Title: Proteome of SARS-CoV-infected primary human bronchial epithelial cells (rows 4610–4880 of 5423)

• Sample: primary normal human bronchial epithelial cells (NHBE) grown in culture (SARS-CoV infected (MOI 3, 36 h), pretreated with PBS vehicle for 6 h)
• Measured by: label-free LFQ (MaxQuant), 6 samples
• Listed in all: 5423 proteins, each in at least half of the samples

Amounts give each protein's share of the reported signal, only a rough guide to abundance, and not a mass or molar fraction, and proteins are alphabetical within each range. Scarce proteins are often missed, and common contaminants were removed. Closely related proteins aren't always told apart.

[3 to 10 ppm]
Gene,Protein name
ADAMTSL4,ADAMTS-like protein 4
AFG2B,ATPase family gene 2 protein homolog B
AKTIP,AKT-interacting protein
ALKBH5,RNA demethylase ALKBH5
AP5Z1,AP-5 complex subunit zeta-1
APC,Adenomatous polyposis coli protein
ATG101,Autophagy-related protein 101
ATP6V1C2,V-type proton ATPase subunit C 2
AVL9,Late secretory pathway protein AVL9 homolog
C7orf25,UPF0415 protein C7orf25
CDC16,Cell division cycle protein 16 homolog
CDIPT,CDP-diacylglycerol--inositol 3-phosphatidyltransferase
CDK13,Cyclin-dependent kinase 13
CEP41,Centrosomal protein of 41 kDa
CHAMP1,Chromosome alignment-maintaining phosphoprotein 1
COA7,Cytochrome c oxidase assembly factor 7
CST6,Cystatin-M
CTDSP1/CTDSPL,Carboxy-terminal domain RNA polymerase II polypeptide A small phosphatase 1
CTSS,Cathepsin S
CWC15,Spliceosome-associated protein CWC15 homolog
CXorf38,Uncharacterized protein CXorf38
CYB5R4,Cytochrome b5 reductase 4
DCUN1D3,DCN1-like protein 3
DTNA,Dystrobrevin alpha
DYRK1A,Dual specificity tyrosine-phosphorylation-regulated kinase 1A
ECSIT,"Evolutionarily conserved signaling intermediate in Toll pathway, mitochondrial"
ENOSF1,Mitochondrial enolase superfamily member 1
EPN3,Epsin-3
ERG28,Ergosterol biosynthetic protein 28 homolog
ETV6,Transcription factor ETV6
EXOG,"Nuclease EXOG, mitochondrial"
FCHSD1,F-BAR and double SH3 domains protein 1
FOSL2,Fos-related antigen 2
FOXRED1,FAD-dependent oxidoreductase domain-containing protein 1
GALK1,Galactokinase
GTPBP10,GTP-binding protein 10
H1-1,Histone H1.1
HLA-G,"HLA class I histocompatibility antigen, alpha chain G"
IAH1,Isoamyl acetate-hydrolyzing esterase 1 homolog
IBA57,"Iron-sulfur cluster assembly factor IBA57, mitochondrial"
IGFL1,Insulin growth factor-like family member 1
INTS5,Integrator complex subunit 5
KIZ,Centrosomal protein kizuna
KLHDC10,Kelch domain-containing protein 10
LRP10,Low-density lipoprotein receptor-related protein 10
LRRC8C,Volume-regulated anion channel subunit LRRC8C
MAFF,Transcription factor MafF
MAP3K2,Mitogen-activated protein kinase kinase kinase 2
MAP4K3,Mitogen-activated protein kinase kinase kinase kinase 3
MAPKAP1,Target of rapamycin complex 2 subunit MAPKAP1
MDC1,Mediator of DNA damage checkpoint protein 1
METTL15,12S rRNA N(4)-cytidine methyltransferase METTL15
MID1,E3 ubiquitin-protein ligase Midline-1
MKNK1,MAP kinase-interacting serine/threonine-protein kinase 1
MMP24OS,Protein MMP24OS
MOCS2,Molybdopterin synthase catalytic subunit
MORC3,MORC family CW-type zinc finger protein 3
MORF4L1,Mortality factor 4-like protein 1
MRPL10,Large ribosomal subunit protein uL10m
MRPL42,Large ribosomal subunit protein mL42
MRTFA,Myocardin-related transcription factor A
MYORG,Myogenesis-regulating glycosidase
NAA16,"N-alpha-acetyltransferase 16, NatA auxiliary subunit"
NAGLU,Alpha-N-acetylglucosaminidase
NAT1,Arylamine N-acetyltransferase 1
NCAPH,Condensin complex subunit 2
NCBP2,Nuclear cap-binding protein subunit 2
NELFE,Negative elongation factor E
NFIC,Nuclear factor 1 C-type
NOL7,U3 small nucleolar RNA-associated protein NOL7
NSA2,Ribosome biogenesis protein NSA2 homolog
NSUN6,tRNA (cytosine(72)-C(5))-methyltransferase NSUN6
NUDT16L1,Tudor-interacting repair regulator protein
PACS2,Phosphofurin acidic cluster sorting protein 2
PAN3,PAN2-PAN3 deadenylation complex subunit PAN3
PIP4K2A,Phosphatidylinositol 5-phosphate 4-kinase type-2 alpha
PIP5K1C,Phosphatidylinositol 4-phosphate 5-kinase type-1 gamma
PLEKHA7,Pleckstrin homology domain-containing family A member 7
PNO1,RNA-binding protein PNO1
POLRMT,"DNA-directed RNA polymerase, mitochondrial"
POP7,Ribonuclease P protein subunit p20
PPIP5K2,Inositol hexakisphosphate and diphosphoinositol-pentakisphosphate kinase 2
PSMB9,Proteasome subunit beta type-9
RAET1G/ULBP2/RAET1L,UL-16 binding protein 5
RHBDF2,Inactive rhomboid protein 2
RRP1,Ribosomal RNA processing protein 1 homolog A
RRP15,RRP15-like protein
SDCCAG8,Serologically defined colon cancer antigen 8
SDK2,Protein sidekick-2
SEC11C,Signal peptidase complex catalytic subunit SEC11C
SHOC2,Leucine-rich repeat protein SHOC-2
SIRT3,"NAD-dependent protein deacetylase sirtuin-3, mitochondrial"
SIRT6,NAD-dependent protein deacylase sirtuin-6
SLC12A6,Solute carrier family 12 member 6
SPAST,Spastin
SPRY4,Protein sprouty homolog 4
SREK1IP1,Protein SREK1IP1
SYNJ2,Synaptojanin-2
TBC1D4,TBC1 domain family member 4
TGFB2,Transforming growth factor beta-2 proprotein
TIA1,Cytotoxic granule associated RNA binding protein TIA1
TIMM8A,Mitochondrial import inner membrane translocase subunit Tim8 A
TIMP1,Metalloproteinase inhibitor 1
TMEM115,Transmembrane protein 115
TMEM192,Transmembrane protein 192
TMPPE,Transmembrane protein with metallophosphoesterase domain
TRAPPC2L,Trafficking protein particle complex subunit 2-like protein
TTC27,Tetratricopeptide repeat protein 27
TTI1,TELO2-interacting protein 1 homolog
UBE2L6,Ubiquitin/ISG15-conjugating enzyme E2 L6
UBL4A,Ubiquitin-like protein 4A
URGCP,Up-regulator of cell proliferation
USP43,Ubiquitin carboxyl-terminal hydrolase 43
VMA12,Vacuolar ATPase assembly protein VMA12
VWA1,von Willebrand factor A domain-containing protein 1
WASF1,Actin-binding protein WASF1
YOD1,Ubiquitin thioesterase OTU1
ZC3H13,Zinc finger CCCH domain-containing protein 13
ZC3HC1,Zinc finger C3HC-type protein 1
ZFP91,E3 ubiquitin-protein ligase ZFP91

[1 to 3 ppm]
Gene,Protein
ACOT8,Acyl-coenzyme A thioesterase 8
ACTR5,Actin-related protein 5
ALAS1,"5-aminolevulinate synthase, non-specific, mitochondrial"
ALG11,"GDP-Man:Man(3)GlcNAc(2)-PP-Dol alpha-1,2-mannosyltransferase"
ANKRD50,Ankyrin repeat domain-containing protein 50
AP4M1,AP-4 complex subunit mu-1
APAF1,Apoptotic protease-activating factor 1
APPL2,DCC-interacting protein 13-beta
APTX,Aprataxin
ARAF,Serine/threonine-protein kinase A-Raf
ATG13,Autophagy-related protein 13
ATL1,Atlastin-1
ATP11A,Phospholipid-transporting ATPase IH
BHLHE40/BHLHE41,Class E basic helix-loop-helix protein 40
BRAF,Serine/threonine-protein kinase B-raf
CBLB,E3 ubiquitin-protein ligase CBL-B
CBLL1,E3 ubiquitin-protein ligase Hakai
CCNY,Cyclin-Y
CDK16,Cyclin-dependent kinase 16
CEBPB,CCAAT/enhancer-binding protein beta
CEMIP2,Cell surface hyaluronidase CEMIP2
CITED4,Cbp/p300-interacting transactivator 4
CLCN3,H(+)/Cl(-) exchange transporter 3
CLTCL1,Clathrin heavy chain 2
CMIP,C-Maf-inducing protein
CNOT11,CCR4-NOT transcription complex subunit 11
COBL,Protein cordon-bleu
COL16A1,Collagen alpha-1(XVI) chain
COL4A1/COL4A5,Collagen alpha-1(IV) chain
COX7A2,"Cytochrome c oxidase subunit 7A2, mitochondrial"
CREG1,Protein CREG1
CRTC2,CREB-regulated transcription coactivator 2
CSNK1E,Casein kinase I isoform epsilon
CTNNBIP1,Beta-catenin-interacting protein 1
CWC22,Pre-mRNA-splicing factor CWC22 homolog
CWF19L1,CWF19-like protein 1
CYLD,Ubiquitin carboxyl-terminal hydrolase CYLD
DBR1,Lariat debranching enzyme
DDB2,DNA damage-binding protein 2
DDX3Y,ATP-dependent RNA helicase DDX3Y
DDX60,Probable ATP-dependent RNA helicase DDX60
DEF8,Differentially expressed in FDCP 8 homolog
DGLUCY,"D-glutamate cyclase, mitochondrial"
DHODH,"Dihydroorotate dehydrogenase (quinone), mitochondrial"
DOP1B,Protein DOP1B
EARS2,"Nondiscriminating glutamyl-tRNA synthetase EARS2, mitochondrial"
EIF2D,Eukaryotic translation initiation factor 2D
ELMO2,Engulfment and cell motility protein 2
EMC4,ER membrane protein complex subunit 4
EPHA1,Ephrin type-A receptor 1
FARP1,"FERM, ARHGEF and pleckstrin domain-containing protein 1"
FASTKD2,"FAST kinase domain-containing protein 2, mitochondrial"
FASTKD5,"FAST kinase domain-containing protein 5, mitochondrial"
FCSK,L-fucose kinase
GATB,"Glutamyl-tRNA(Gln) amidotransferase subunit B, mitochondrial"
GEMIN2,Gem-associated protein 2
GGA2,ADP-ribosylation factor-binding protein GGA2
GNL3L,Guanine nucleotide-binding protein-like 3-like protein
GPT2,Alanine aminotransferase 2
HGH1,Protein HGH1 homolog
HIP1,Huntingtin-interacting protein 1
HPS6,BLOC-2 complex member HPS6
IGFBP2,Insulin-like growth factor-binding protein 2
INPP4A,Inositol polyphosphate-4-phosphatase type I A
KDF1,Keratinocyte differentiation factor 1
KHDC4,KH homology domain-containing protein 4
KLHL21,Kelch-like protein 21
KYAT1,Kynurenine--oxoglutarate transaminase 1
LRRC8E,Volume-regulated anion channel subunit LRRC8E
LZTR1,Leucine-zipper-like transcriptional regulator 1
MAPK8,Mitogen-activated protein kinase 8
MARF1,Meiosis regulator and mRNA stability factor 1
MED12,Mediator of RNA polymerase II transcription subunit 12
MED23,Mediator of RNA polymerase II transcription subunit 23
MGRN1,E3 ubiquitin-protein ligase MGRN1
MLXIP,MLX-interacting protein
MME,Neprilysin
MPDU1,Mannose-P-dolichol utilization defect 1 protein
MPDZ,Multiple PDZ domain protein
MSRB2,"Methionine-R-sulfoxide reductase B2, mitochondrial"
MTMR10,Myotubularin-related protein 10
MTPAP,"Poly(A) RNA polymerase, mitochondrial"
MTUS1,Microtubule-associated tumor suppressor 1
NAA30,N-alpha-acetyltransferase 30
NDOR1,NADPH-dependent diflavin oxidoreductase 1
NELFCD,Negative elongation factor C/D
NEXN,Nexilin
NGLY1,Peptide-N(4)-(N-acetyl-beta-glucosaminyl)asparagine amidase
NHP2,H/ACA ribonucleoprotein complex subunit 2
NMRK1,Nicotinamide riboside kinase 1
NNMT,Nicotinamide N-methyltransferase
NR2C2AP,Nuclear receptor 2C2-associated protein
NTM,Neurotrimin
NUDT14,Uridine diphosphate glucose pyrophosphatase NUDT14
NUDT4,Diphosphoinositol polyphosphate phosphohydrolase 2
NUMBL,Numb-like protein
OSGEP,tRNA N6-adenosine threonylcarbamoyltransferase
PAF1,RNA polymerase II-associated factor 1 homolog
PARG,Poly(ADP-ribose) glycohydrolase
PDK3,"[Pyruvate dehydrogenase (acetyl-transferring)] kinase isozyme 3, mitochondrial"
PEX3,Peroxisomal biogenesis factor 3
PHKA1,"Phosphorylase b kinase regulatory subunit alpha, skeletal muscle isoform"
PINX1,PIN2/TERF1-interacting telomerase inhibitor 1
PIP5K1A,Phosphatidylinositol 4-phosphate 5-kinase type-1 alpha
POGLUT1,Protein O-glucosyltransferase 1
POP4,Ribonuclease P protein subunit p29
PPP1CC,Serine/threonine-protein phosphatase PP1-gamma catalytic subunit
PYROXD1,Pyridine nucleotide-disulfide oxidoreductase domain-containing protein 1
RAB33B,Ras-related protein Rab-33B
RALGAPA1,Ral GTPase-activating protein subunit alpha-1
RBM6,RNA-binding protein 6
RBMS1,"RNA-binding motif, single-stranded-interacting protein 1"
RIPK2,Receptor-interacting serine/threonine-protein kinase 2
RMND5A,E3 ubiquitin-protein transferase RMND5A
RNF25,E3 ubiquitin-protein ligase RNF25
RREB1,Ras-responsive element-binding protein 1
RSF1,Remodeling and spacing factor 1
SAMD4A,Protein Smaug homolog 1
SARAF,Store-operated calcium entry-associated regulatory factor
SAV1,Protein salvador homolog 1
SCAMP4,Secretory carrier-associated membrane protein 4
SCCPDH,Saccharopine dehydrogenase-like oxidoreductase
SEMA3A,Semaphorin-3A
SGSH,N-sulphoglucosamine sulphohydrolase
SH3BP4,SH3 domain-binding protein 4
SLC26A6,Solute carrier family 26 member 6
SLC4A1AP,Kanadaptin
SMIM13,Small integral membrane protein 13
SMYD3,Histone-lysine N-methyltransferase SMYD3
SNX14,Sorting nexin-14
SYVN1,E3 ubiquitin-protein ligase synoviolin
TAF10,Transcription initiation factor TFIID subunit 10
TAF7,Transcription initiation factor TFIID subunit 7
TDRP,Testis development-related protein
TIMM13,Mitochondrial import inner membrane translocase subunit Tim13
TLE1/TLE4/TLE2,Transducin-like enhancer protein 1
TLK2,Serine/threonine-protein kinase tousled-like 2
TMEM154,Transmembrane protein 154
TMEM68,DGAT1/2-independent enzyme synthesizing storage lipids
TP53I11,Tumor protein p53-inducible protein 11
TRMT10A,tRNA methyltransferase 10 homolog A
TSC22D1,TSC22 domain family protein 1
UBTD2,Ubiquitin domain-containing protein 2
UPF3B,Regulator of nonsense transcripts 3B
UQCC4,Ubiquinol-cytochrome c reductase complex assembly factor 4
USP40,Ubiquitin carboxyl-terminal hydrolase 40
WDFY3,WD repeat and FYVE domain-containing protein 3
WDR73,Integrator complex assembly factor WDR73
XRCC1,DNA repair protein XRCC1
YPEL5,Protein yippee-like 5
ZNF148,Zinc finger protein 148